## Equus caballus RBPMS (RNA binding protein with multiple splicing)

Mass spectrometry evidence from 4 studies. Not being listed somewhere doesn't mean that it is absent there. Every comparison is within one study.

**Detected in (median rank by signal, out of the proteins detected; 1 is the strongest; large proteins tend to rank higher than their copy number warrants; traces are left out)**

left ventricle; #1200 of 3600 (2 studies, 730 to 1600)
right atrium; #1300 of 3900 (2 studies, 880 to 1700)
left atrium; #1500 of 3800 (2 studies, 800 to 2100)
myofibroblasts; #1600 of 3200 (1 study)
common digital extensor tendon; #1700 of 3800 (1 study)
superficial digital flexor tendon; #1900 of 4600 (1 study)
right ventricle; #1900 of 4600 (1 study)
deep digital flexor tendon; #1900 of 3900 (1 study)